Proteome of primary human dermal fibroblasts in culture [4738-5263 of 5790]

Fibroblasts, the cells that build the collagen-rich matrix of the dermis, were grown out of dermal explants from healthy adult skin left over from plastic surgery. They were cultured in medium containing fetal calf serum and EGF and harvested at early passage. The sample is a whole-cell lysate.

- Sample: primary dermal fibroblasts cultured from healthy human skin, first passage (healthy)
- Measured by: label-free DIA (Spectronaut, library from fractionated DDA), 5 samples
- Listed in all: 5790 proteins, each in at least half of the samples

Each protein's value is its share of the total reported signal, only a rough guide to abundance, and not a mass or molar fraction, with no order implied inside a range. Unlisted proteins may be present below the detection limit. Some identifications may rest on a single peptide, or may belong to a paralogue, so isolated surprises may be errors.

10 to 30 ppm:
Gene	Description
AAMP	Angio-associated migratory cell protein
ABCC4	ATP-binding cassette sub-family C member 4
ABCG2	Broad substrate specificity ATP-binding cassette transporter ABCG2
ACAD11	Acyl-CoA dehydrogenase family member 11
ACOX2	Peroxisomal acyl-coenzyme A oxidase 2
ACSF3	Malonate--CoA ligase ACSF3, mitochondrial
ACTN2	Alpha-actinin-2
ADNP	Activity-dependent neuroprotector homeobox protein
AGAP3	Arf-GAP with GTPase, ANK repeat and PH domain-containing protein 3
AKAP17A	A-kinase anchor protein 17A
AKAP9	A-kinase anchor protein 9
ALG11	GDP-Man:Man(3)GlcNAc(2)-PP-Dol alpha-1,2-mannosyltransferase
ANAPC1	Anaphase-promoting complex subunit 1
ANK2	Ankyrin 2
ANKHD1	Ankyrin repeat and KH domain-containing protein 1
ANKRD44	Serine/threonine-protein phosphatase 6 regulatory ankyrin repeat subunit B
ANKRD50	Ankyrin repeat domain-containing protein 50
AP4S1	AP-4 complex subunit sigma-1
AP5S1	AP-5 complex subunit sigma-1
APAF1	Apoptotic protease-activating factor 1
APOBEC3F	DNA dC->dU-editing enzyme APOBEC-3F
ARAF	Serine/threonine-protein kinase A-Raf
ARHGAP12	Rho GTPase-activating protein 12
ARHGAP21	Rho GTPase-activating protein 21
ARHGAP24	Rho GTPase-activating protein 24
ARHGAP31	Rho GTPase-activating protein 31
ARHGEF6	Rho guanine nucleotide exchange factor 6
ASAP1	Arf-GAP with SH3 domain, ANK repeat and PH domain-containing protein 1
ASB6	Ankyrin repeat and SOCS box protein 6
ATG2A	Autophagy-related protein 2 homolog A
ATP5MF	ATP synthase F(0) complex subunit f, mitochondrial
ATPAF2	ATP synthase mitochondrial F1 complex assembly factor 2
ATRX	Transcriptional regulator ATRX
ATXN1	Ataxin-1
BAZ1A	Bromodomain adjacent to zinc finger domain protein 1A
BCAS3	BCAS3 microtubule associated cell migration factor
BCL2L1	Bcl-2-like protein 1
BICC1	Protein bicaudal C homolog 1
BLTP3B	Bridge-like lipid transfer protein family member 3B
BOD1L1	Biorientation of chromosomes in cell division protein 1-like 1
BOLA1	BolA-like protein 1
BRAT1	Integrator complex assembly factor BRAT1
BRWD1	Bromodomain and WD repeat-containing protein 1
BTN2A1	Butyrophilin subfamily 2 member A1
BUD23	18S rRNA (guanine-N(7))-methyltransferase
C1orf198	Uncharacterized protein C1orf198
CACTIN	Splicing factor Cactin
CAMKK2	Calcium/calmodulin-dependent protein kinase kinase 2
CAMSAP2	Calmodulin-regulated spectrin-associated protein 2
CAPN7	Calpain-7
CASC3	Protein CASC3
CASP10	Caspase-10
CASP6	Caspase-6
CCBE1	Collagen and calcium-binding EGF domain-containing protein 1
CCDC137	Coiled-coil domain-containing protein 137
CCDC59	Thyroid transcription factor 1-associated protein 26
CCDC71L	Coiled-coil domain-containing protein 71L
CCDC9B	Coiled-coil domain-containing protein 9B
CCNH	Cyclin-H
CCNT1	Cyclin-T1
CD82	CD82 antigen
CDC23	Cell division cycle protein 23 homolog
CDC37L1	Hsp90 co-chaperone Cdc37-like 1
CDK17	Cyclin-dependent kinase 17
CDK4	Cyclin-dependent kinase 4
CDK9	Cyclin-dependent kinase 9
CEMIP2	Cell surface hyaluronidase CEMIP2
CENPB	Major centromere autoantigen B
CEP131	Centrosomal protein of 131 kDa
CEP170B	Centrosomal protein of 170 kDa protein B
CERT1	Ceramide transfer protein
CES2	Cocaine esterase
CFAP97	Cilia- and flagella-associated protein 97
CHCHD4	Mitochondrial intermembrane space import and assembly protein 40
CHD1L	Chromodomain-helicase-DNA-binding protein 1-like
CHD8	Chromodomain-helicase-DNA-binding protein 8
CHPF2	Chondroitin sulfate glucuronyltransferase
CLCN7	H(+)/Cl(-) exchange transporter 7
CLEC11A	C-type lectin domain family 11 member A
CMAS	N-acylneuraminate cytidylyltransferase
CMC4	Cx9C motif-containing protein 4
CMSS1	Protein CMSS1
CNOT10	CCR4-NOT transcription complex subunit 10
COL8A1	Collagen alpha-1(VIII) chain
COMP	Cartilage oligomeric matrix protein
COPS5	COP9 signalosome complex subunit 5
CPNE2	Copine-2
CRLF1	Cytokine receptor-like factor 1
CRYBG1	Beta/gamma crystallin domain-containing protein 1
CRYBG3	Very large A-kinase anchor protein
CSNK1G3	Casein kinase I isoform gamma-3
CTDP1	RNA polymerase II subunit A C-terminal domain phosphatase
CWC22	Pre-mRNA-splicing factor CWC22 homolog
DAG1	Dystroglycan 1
DCXR	L-xylulose reductase
DDX10	Probable ATP-dependent RNA helicase DDX10
DGLUCY	D-glutamate cyclase, mitochondrial
DHX38	Pre-mRNA-splicing factor ATP-dependent RNA helicase PRP16
DHX8	ATP-dependent RNA helicase DHX8
DIP2A	Disco-interacting protein 2 homolog A
DIP2B	Disco-interacting protein 2 homolog B
DMAP1	DNA methyltransferase 1-associated protein 1
DNAJC10	DnaJ homolog subfamily C member 10
DNAJC15	DnaJ homolog subfamily C member 15
DNAJC25	DnaJ homolog subfamily C member 25
DOCK1	Dedicator of cytokinesis 1
DOCK6	Dedicator of cytokinesis protein 6
DOCK9	Dedicator of cytokinesis protein 9
DOK1	Docking protein 1
DPYD	Dihydropyrimidine dehydrogenase [NADP(+)]
DSE	Dermatan-sulfate epimerase
DSG2	Desmoglein-2
DTNA	Dystrobrevin alpha
DTX3L	E3 ubiquitin-protein ligase DTX3L
DUS3L	tRNA-dihydrouridine(47) synthase [NAD(P)(+)]-like
DYNLL2	Dynein light chain 2, cytoplasmic
EBF3	Transcription factor COE3
EFEMP2	EGF-containing fibulin-like extracellular matrix protein 2
EFR3A	Protein EFR3 homolog A
EGLN1	Egl nine homolog 1
EHMT1	Histone-lysine N-methyltransferase EHMT1
EIF4EBP2	Eukaryotic translation initiation factor 4E-binding protein 2
EMC9	ER membrane protein complex subunit 9
EOGT	EGF domain-specific O-linked N-acetylglucosamine transferase
EPHB2	Ephrin type-B receptor 2
ERCC6L	DNA excision repair protein ERCC-6-like
ETS1	Protein C-ets-1
EXD2	Exonuclease 3'-5' domain-containing protein 2
EXOC1	Exocyst complex component 1
FAM120C	Constitutive coactivator of PPAR-gamma-like protein 2
FAM136A	Protein FAM136A
FASTKD2	FAST kinase domain-containing protein 2, mitochondrial
FBLN5	Fibulin-5
FBXL18	F-box/LRR-repeat protein 18
FMN2	Formin-2
FMNL3	Formin-like protein 3
FN3K	Fructosamine-3-kinase
FNTB	Protein farnesyltransferase subunit beta
FOSB	Protein FosB
FRMD4A	FERM domain-containing protein 4A
FRYL	Protein furry homolog-like
FTSJ1	tRNA (cytidine(32)/guanosine(34)-2'-O)-methyltransferase
GAA	Lysosomal alpha-glucosidase
GALNT10	Polypeptide N-acetylgalactosaminyltransferase 10
GALNT7	N-acetylgalactosaminyltransferase 7
GEMIN4	Gem-associated protein 4
GIGYF1	GRB10-interacting GYF protein 1
GINS3	DNA replication complex GINS protein PSF3
GLT8D2	Glycosyltransferase 8 domain-containing protein 2
GNB1L	Guanine nucleotide-binding protein subunit beta-like protein 1
GNG11	Guanine nucleotide-binding protein G(I)/G(S)/G(O) subunit gamma-11
GPATCH11	G patch domain-containing protein 11
GPATCH8	G patch domain-containing protein 8
GPC6	Glypican-6
GPN3	GPN-loop GTPase 3
GPR107	Protein GPR107
GPR89A/GPR89B	Golgi pH regulator A
GRAMD1A	Protein Aster-A
GTF3C1	General transcription factor 3C polypeptide 1
GTF3C4	General transcription factor 3C polypeptide 4
GUSB	Beta-glucuronidase
HAUS5	HAUS augmin-like complex subunit 5
HDAC6	Protein deacetylase HDAC6
HERPUD1	Homocysteine-responsive endoplasmic reticulum-resident ubiquitin-like domain member 1 protein
HMGN3	High mobility group nucleosome-binding domain-containing protein 3
HMMR	Hyaluronan mediated motility receptor
HNRNPA1L2	Heterogeneous nuclear ribonucleoprotein A1-like 2
HSDL1	Inactive hydroxysteroid dehydrogenase-like protein 1
HTT	Huntingtin
IFI30	Gamma-interferon-inducible lysosomal thiol reductase
IFIT3	Interferon-induced protein with tetratricopeptide repeats 3
IFRD2	Interferon-related developmental regulator 2
IGSF8	Immunoglobulin superfamily member 8
IL1RAP	Interleukin-1 receptor accessory protein
INTS1	Integrator complex subunit 1
INTS11	Integrator complex subunit 11
INTS14	Integrator complex subunit 14
INTS5	Integrator complex subunit 5
IRAK1	Interleukin-1 receptor-associated kinase 1
IRAK4	Interleukin-1 receptor-associated kinase 4
IRS1	Insulin receptor substrate 1
ITFG1	T-cell immunomodulatory protein
ITFG2	KICSTOR complex protein ITFG2
ITGB3	Integrin beta-3
ITM2B	Integral membrane protein 2B
IVL	Involucrin
KCNAB2	Voltage-gated potassium channel subunit beta-2
KDM2A	Lysine-specific demethylase 2A
KDM3B	Lysine-specific demethylase 3B
KIDINS220	Kinase D-interacting substrate of 220 kDa
KIF13A	Kinesin-like protein KIF13A
KIFAP3	Kinesin-associated protein 3
KIFC1	Kinesin-like protein KIFC1
KMT2A	Histone-lysine N-methyltransferase 2A
KRI1	Protein KRI1 homolog
LAMA4	Laminin subunit alpha-4
LIMK1	LIM domain kinase 1
LMOD1	Leiomodin-1
LPAR1	Lysophosphatidic acid receptor 1
LRRC8A	Volume-regulated anion channel subunit LRRC8A
LRSAM1	E3 ubiquitin-protein ligase LRSAM1
LY6K	Lymphocyte antigen 6K
MAEA	E3 ubiquitin-protein transferase MAEA
MAN1A2	Mannosyl-oligosaccharide 1,2-alpha-mannosidase IB
MAN1B1	Endoplasmic reticulum mannosyl-oligosaccharide 1,2-alpha-mannosidase
MAN2A2	Alpha-mannosidase 2x
MARK3	MAP/microtubule affinity-regulating kinase 3
MAZ	Myc-associated zinc finger protein
MBLAC2	Acyl-coenzyme A thioesterase MBLAC2
MBOAT2	Membrane-bound glycerophospholipid O-acyltransferase 2
MCAM	Cell surface glycoprotein MUC18
MCM3AP	Germinal-center associated nuclear protein
MEA1	Male-enhanced antigen 1
MED10	Mediator of RNA polymerase II transcription subunit 10
MED16	Mediator of RNA polymerase II transcription subunit 16
MED18	Mediator of RNA polymerase II transcription subunit 18
MED24	Mediator of RNA polymerase II transcription subunit 24
MED4	Mediator of RNA polymerase II transcription subunit 4
MID1	E3 ubiquitin-protein ligase Midline-1
MIS12	Protein MIS12 homolog
MKKS	Alternative protein MKKS
MKLN1	Muskelin
MLKL	Mixed lineage kinase domain-like protein
MLST8	Target of rapamycin complex subunit LST8
MMAA	Methylmalonic aciduria type A protein, mitochondrial
MMAB	Corrinoid adenosyltransferase MMAB
MPHOSPH6	M-phase phosphoprotein 6
MPHOSPH8	M-phase phosphoprotein 8
MROH1	Maestro heat-like repeat-containing protein family member 1
MRPL30	Large ribosomal subunit protein uL30m
MRPL57	Large ribosomal subunit protein mL63
MRPS21	Small ribosomal subunit protein bS21m
MRPS5	Small ribosomal subunit protein uS5m
MTFR1	Mitochondrial fission regulator 1
MTMR14	Phosphatidylinositol-3,5-bisphosphate 3-phosphatase MTMR14
MTPAP	Poly(A) RNA polymerase, mitochondrial
MTRR	Methionine synthase reductase
NAT1	Arylamine N-acetyltransferase 1
NCAPD3	Condensin-2 complex subunit D3
NCAPG2	Condensin-2 complex subunit G2
NCK2	Cytoplasmic protein NCK2
NDFIP1	NEDD4 family-interacting protein 1
NDUFAF7	Protein arginine methyltransferase NDUFAF7, mitochondrial
NEDD1	Protein NEDD1
NFX1	Transcriptional repressor NF-X1
NFXL1	NF-X1-type zinc finger protein NFXL1
NGLY1	Peptide-N(4)-(N-acetyl-beta-glucosaminyl)asparagine amidase
NHSL2	NHS-like protein 2
NOM1	Nucleolar MIF4G domain-containing protein 1
NR2C2AP	Nuclear receptor 2C2-associated protein
NR2F2	COUP transcription factor 2
NRG1	Pro-neuregulin-1, membrane-bound isoform
NSL1	Kinetochore-associated protein NSL1 homolog
NSUN5	28S rRNA (cytosine-C(5))-methyltransferase
NTAN1	Protein N-terminal asparagine amidohydrolase
NUDT16L1	Tudor-interacting repair regulator protein
NVL	Nuclear valosin-containing protein-like
OAS3	2'-5'-oligoadenylate synthase 3
ORC2	Origin recognition complex subunit 2
ORC3	Origin recognition complex subunit 3
OXSM	3-oxoacyl-[acyl-carrier-protein] synthase, mitochondrial
PABIR1	PPP2R1A-PPP2R2A-interacting phosphatase regulator 1
PANX1	Pannexin-1
PARD3	Partitioning defective 3 homolog
PARP10	Protein mono-ADP-ribosyltransferase PARP10
PAXBP1	PAX3- and PAX7-binding protein 1
PBX1	Pre-B-cell leukemia transcription factor 1
PDHX	Pyruvate dehydrogenase protein X component, mitochondrial
PEAK1	Inactive tyrosine-protein kinase PEAK1
PEX16	Peroxisomal membrane protein PEX16
PFKFB3	6-phosphofructo-2-kinase/fructose-2,6-bisphosphatase 3
PHF6	PHD finger protein 6
PHIP	PH-interacting protein
PHKG2	Phosphorylase b kinase gamma catalytic chain, liver/testis isoform
PHYKPL	5-phosphohydroxy-L-lysine phospho-lyase
PI4KB	Phosphatidylinositol 4-kinase beta
PIK3CA	Phosphatidylinositol 4,5-bisphosphate 3-kinase catalytic subunit alpha isoform
PLEKHA2	Pleckstrin homology domain-containing family A member 2
PLXND1	Plexin-D1
POGZ	Pogo transposable element with ZNF domain
POLR1F	DNA-directed RNA polymerase I subunit RPA43
POLR3A	DNA-directed RNA polymerase III subunit RPC1
PPOX	Protoporphyrinogen oxidase
PPWD1	Peptidylprolyl isomerase domain and WD repeat-containing protein 1
PREPL	Prolyl endopeptidase-like
PRKAB1	5'-AMP-activated protein kinase subunit beta-1
PRKAB2	5'-AMP-activated protein kinase subunit beta-2
PRKAR2B	cAMP-dependent protein kinase type II-beta regulatory subunit
PRXL2B	Prostamide/prostaglandin F synthase
PSTPIP2	Proline-serine-threonine phosphatase-interacting protein 2
PTEN	Phosphatidylinositol 3,4,5-trisphosphate 3-phosphatase and dual-specificity protein phosphatase PTEN
PTPN13	Tyrosine-protein phosphatase non-receptor type 13
PTPRF	Receptor-type tyrosine-protein phosphatase F
RACGAP1	Rac GTPase-activating protein 1
RANBP10	Ran-binding protein 10
RANBP6	Ran-binding protein 6
RAPGEF6	Rap guanine nucleotide exchange factor 6
RASAL2	Ras GTPase-activating protein nGAP
RB1CC1	RB1-inducible coiled-coil protein 1
RBBP5	Retinoblastoma-binding protein 5
RBM15	RNA-binding protein 15
RBM15B	Putative RNA-binding protein 15B
RBM19	Probable RNA-binding protein 19
RBM24/RBM38	RNA-binding protein 24
RBM4B	RNA-binding protein 4B
RBM7	RNA-binding protein 7
RBMXL1	RNA binding motif protein, X-linked-like-1
RDH13	Retinol dehydrogenase 13
RFX1	MHC class II regulatory factor RFX1
RHOB	Rho-related GTP-binding protein RhoB
RIOK3	Serine/threonine-protein kinase RIO3
RIOX2	Ribosomal oxygenase 2
RMC1	Regulator of MON1-CCZ1 complex
RNASET2	Ribonuclease T2
RNF170	E3 ubiquitin-protein ligase RNF170
RPP40	Ribonuclease P protein subunit p40
RPRD2	Regulation of nuclear pre-mRNA domain-containing protein 2
RPS6KB2	Ribosomal protein S6 kinase beta-2
RPTOR	Regulatory-associated protein of mTOR
RTN2	Reticulon-2
RUNX1	Runt-related transcription factor 1
SDC4	Syndecan-4
SEC24B	Protein transport protein Sec24B
SENP8	Sentrin-specific protease 8
SEPTIN5	Septin
SFT2D3	Vesicle transport protein SFT2C
SGPL1	Sphingosine-1-phosphate lyase 1
SHMT1	Serine hydroxymethyltransferase, cytosolic
SIKE1	Suppressor of IKBKE 1
SIPA1L1	Signal-induced proliferation-associated 1-like protein 1
SLC25A17	Peroxisomal membrane protein PMP34
SLC38A10	Solute carrier family 38 member 10
SLC38A5	Sodium-coupled neutral amino acid transporter 5
SLC39A9	Zinc transporter ZIP9
SLC43A3	Equilibrative nucleobase transporter 1
SLC4A4	Electrogenic sodium bicarbonate cotransporter 1
SLC67A1	Solute carrier family 67 member A1
SLC6A6	Sodium- and chloride-dependent taurine transporter
SLC9A6	Sodium/hydrogen exchanger 6
SLFN11	Schlafen family member 11
SLMAP	Sarcolemmal membrane-associated protein
SMARCAL1	SWI/SNF-related matrix-associated actin-dependent regulator of chromatin subfamily A-like protein 1
SMC1A	Structural maintenance of chromosomes protein 1A
SMN1	Survival motor neuron protein
SMUG1	Single-strand selective monofunctional uracil DNA glycosylase
SMURF2	E3 ubiquitin-protein ligase SMURF2
SMYD3	Histone-lysine N-methyltransferase SMYD3
SNIP1	Smad nuclear-interacting protein 1
SNX15	Sorting nexin-15
SNX7	Sorting nexin-7
SP1	Transcription factor Sp1
STAG1	Cohesin subunit SA-1
STARD13	StAR-related lipid transfer protein 13
STAT5B	Signal transducer and activator of transcription 5B
STIM2	Stromal interaction molecule 2
STK25	Serine/threonine-protein kinase 25
STK38	Serine/threonine-protein kinase 38
STK38L	Serine/threonine-protein kinase 38-like
SURF1	Surfeit locus protein 1
SURF2	Surfeit locus protein 2
SYDE1	Rho GTPase-activating protein SYDE1
TAF6	Transcription initiation factor TFIID subunit 6
TAF9	Transcription initiation factor TFIID subunit 9
TANC1	Protein TANC1
TANC2	Protein TANC2
TAOK2	Serine/threonine-protein kinase TAO2
TAP2	Antigen peptide transporter 2
TARS2	Threonine--tRNA ligase, mitochondrial
TBC1D2B	TBC1 domain family member 2B
TBC1D8	TBC1 domain family member 8
TBC1D8B	TBC1 domain family member 8B
TELO2	Telomere length regulation protein TEL2 homolog
TENT4B	Terminal nucleotidyltransferase 4B
TERF2	Telomeric repeat-binding factor 2
TFIP11	Tuftelin-interacting protein 11
THAP11	THAP domain-containing protein 11
THUMPD3	tRNA (guanine(6)-N(2))-methyltransferase THUMP3
TIMMDC1	Complex I assembly factor TIMMDC1, mitochondrial
TKFC	Triokinase/FMN cyclase
TLE3	Transducin-like enhancer protein 3
TM7SF3	Transmembrane 7 superfamily member 3
TMEM179B	Transmembrane protein 179B
TMEM201	Transmembrane protein 201
TMEM209	Transmembrane protein 209
TMEM245	Transmembrane protein 245
TMEM59	Transmembrane protein 59
TMEM65	Transmembrane protein 65
TMUB1	Transmembrane and ubiquitin-like domain-containing protein 1
TNFAIP2	Tumor necrosis factor alpha-induced protein 2
TOR4A	Torsin-4A
TPRG1L	Tumor protein p63-regulated gene 1-like protein
TRAF2	TNF receptor-associated factor 2
TRAF3IP2	E3 ubiquitin ligase TRAF3IP2
TRAFD1	TRAF-type zinc finger domain-containing protein 1
TRAM2	Translocating chain-associated membrane protein 2
TRIAP1	TP53-regulated inhibitor of apoptosis 1
TRIM26	Tripartite motif-containing protein 26
TRIM33	E3 ubiquitin-protein ligase TRIM33
TRIM47	E3 ubiquitin-protein ligase TRIM47
TRIM65	E3 ubiquitin-protein ligase TRIM65
TRMT5	tRNA (guanine(37)-N(1))-methyltransferase
TRRAP	Transformation/transcription domain-associated protein
TSC2	Tuberin
TSC22D2	TSC22 domain family protein 2
TSPYL1	Testis-specific Y-encoded-like protein 1
TSR3	18S rRNA aminocarboxypropyltransferase
TTC17	Tetratricopeptide repeat protein 17
TTC19	Tetratricopeptide repeat protein 19, mitochondrial
TTC27	Tetratricopeptide repeat protein 27
TTC38	Tetratricopeptide repeat protein 38
TTC5	Tetratricopeptide repeat protein 5
TTI2	TELO2-interacting protein 2
TTPAL	Alpha-tocopherol transfer protein-like
TUT7	Terminal uridylyltransferase 7
UBAC1	Ubiquitin-associated domain-containing protein 1
UEVLD	Ubiquitin-conjugating enzyme E2 variant 3
UNC93B1	Protein unc-93 homolog B1
UPF3B	Regulator of nonsense transcripts 3B
UTP6	U3 small nucleolar RNA-associated protein 6 homolog
VAMP4	Vesicle-associated membrane protein 4
VEZF1	Vascular endothelial zinc finger 1
VPS26C	Vacuolar protein sorting-associated protein 26C
VPS37B	Vacuolar protein sorting-associated protein 37B
VPS39	Vam6/Vps39-like protein
VPS41	Vacuolar protein sorting-associated protein 41 homolog
VPS50	Syndetin
VRK2	Serine/threonine-protein kinase VRK2
WARS2	Tryptophan--tRNA ligase, mitochondrial
WASF1	Actin-binding protein WASF1
WDHD1	WD repeat and HMG-box DNA-binding protein 1
WDR4	tRNA (guanine-N(7)-)-methyltransferase non-catalytic subunit WDR4
WDR47	WD repeat-containing protein 47
WDR48	WD repeat-containing protein 48
WDR6	tRNA (34-2'-O)-methyltransferase regulator WDR6
WDR70	WD repeat-containing protein 70
WDR75	WD repeat-containing protein 75
WDR81	WD repeat-containing protein 81
WIPI2	WD repeat domain phosphoinositide-interacting protein 2
WRNIP1	ATPase WRNIP1
XPNPEP3	Xaa-Pro aminopeptidase 3
XPO6	Exportin-6
YPEL5	Protein yippee-like 5
YTHDF3	YTH domain-containing family protein 3
ZBTB21	Zinc finger and BTB domain-containing protein 21
ZC3H13	Zinc finger CCCH domain-containing protein 13
ZC3HAV1L	Zinc finger CCCH-type antiviral protein 1-like
ZDHHC20	Palmitoyltransferase ZDHHC20
ZFAND1	AN1-type zinc finger protein 1
ZFP36L2	mRNA decay activator protein ZFP36L2
ZFP91	E3 ubiquitin-protein ligase ZFP91
ZFYVE19	Abscission/NoCut checkpoint regulator
ZMYM3	Zinc finger MYM-type protein 3
ZMYND8	MYND-type zinc finger-containing chromatin reader ZMYND8
ZNF22	Zinc finger protein 22
ZNF281	Zinc finger protein 281
ZNF318	Zinc finger protein 318
ZNF717	Zinc finger protein 717
ZNF787	Zinc finger protein 787
ZNF800	Zinc finger protein 800

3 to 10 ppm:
Gene name	Name
AGA	N(4)-(beta-N-acetylglucosaminyl)-L-asparaginase
AIFM2	Ferroptosis suppressor protein 1
ALKBH6	Probable RNA/DNA demethylase ALKBH6
AOX1	Aldehyde oxidase
AXIN1	Axin-1
BBLN	Bublin coiled-coil protein
C1orf50	Uncharacterized protein C1orf50
CASQ1	Calsequestrin-1
CDK8	Cyclin-dependent kinase 8
CHMP2B	Charged multivesicular body protein 2b
CKAP2	Cytoskeleton-associated protein 2
COIL	Coilin
DCUN1D5	DCN1-like protein 5
DGAT1	Diacylglycerol O-acyltransferase 1
FABP3	Fatty acid-binding protein, heart
FADS1	Acyl-CoA (8-3)-desaturase
FAM241A	Uncharacterized protein FAM241A
FUCA1	Tissue alpha-L-fucosidase
GALK2	N-acetylgalactosamine kinase
GMIP	GEM-interacting protein
GNPTG	N-acetylglucosamine-1-phosphotransferase subunit gamma
GPR155	Lysosomal cholesterol signaling protein
GXYLT1	Glucoside xylosyltransferase 1
HAUS4	HAUS augmin-like complex subunit 4
INTS6	Integrator complex subunit 6
ITPRIP	Inositol 1,4,5-trisphosphate receptor-interacting protein
KANK1	KN motif and ankyrin repeat domain-containing protein 1
LYRM4	LYR motif-containing protein 4
MAP7D3	MAP7 domain-containing protein 3
MAPK7	Mitogen-activated protein kinase 7
MARS2	Methionine--tRNA ligase, mitochondrial
MEPCE	7SK snRNA methylphosphate capping enzyme
MGME1	Mitochondrial genome maintenance exonuclease 1
MORF4L2	Mortality factor 4-like protein 2
NCAPH2	Condensin-2 complex subunit H2
NCOR1	Nuclear receptor corepressor 1
NDC80	Kinetochore protein NDC80 homolog
NUDT15	Nucleotide triphosphate diphosphatase NUDT15
PHETA2	Sesquipedalian-2
POLRMT	DNA-directed RNA polymerase, mitochondrial
PPP2R1B	Serine/threonine-protein phosphatase 2A 65 kDa regulatory subunit A beta isoform
PRIM1	DNA primase small subunit
PTGR2	Prostaglandin reductase 2
RAB27A	Ras-related protein Rab-27A
RALGAPB	Ral GTPase-activating protein subunit beta
RANGRF	Ran guanine nucleotide release factor
RARS2	Probable arginine--tRNA ligase, mitochondrial
RASA2	Ras GTPase-activating protein 2
RPP25	Ribonuclease P protein subunit p25
RSF1	Remodeling and spacing factor 1
SH2D4A	SH2 domain-containing protein 4A
SHFL	Shiftless antiviral inhibitor of ribosomal frameshifting protein
SLIT2	Slit homolog 2 protein
SPATS2	Spermatogenesis-associated serine-rich protein 2
STARD7	StAR-related lipid transfer protein 7, mitochondrial
TASOR	Protein TASOR
TGFBRAP1	Transforming growth factor-beta receptor-associated protein 1
THYN1	Thymocyte nuclear protein 1
TMEM120A	Transmembrane protein 120A
TOE1	Target of EGR1 protein 1
TTL	Tubulin--tyrosine ligase
USP13	Ubiquitin carboxyl-terminal hydrolase 13
USP16	Ubiquitin carboxyl-terminal hydrolase 16
WDR76	WD repeat-containing protein 76
XYLB	Xylulose kinase
ZNF407	Zinc finger protein 407
ZNF512B	Zinc finger protein 512B